Oryza sativa Sm protein F (Os02g0177500)

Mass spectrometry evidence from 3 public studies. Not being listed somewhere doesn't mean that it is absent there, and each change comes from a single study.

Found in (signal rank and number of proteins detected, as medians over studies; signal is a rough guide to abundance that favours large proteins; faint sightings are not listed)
- seedling | no. 1600 of 4200 (1 study)
- leaf | no. 3100 of 7500 (1 study)
- seed | no. 3200 of 6000 (1 study)

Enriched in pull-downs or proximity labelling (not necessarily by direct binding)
- pull-down from GPX1-overexpressing line vs wild type — pull-downs from native extracts of 2-week-old rice seedlings — 5× (n=3)

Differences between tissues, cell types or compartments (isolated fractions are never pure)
- seed vs leaf — Oryza sativa — 6.9× higher (n=3)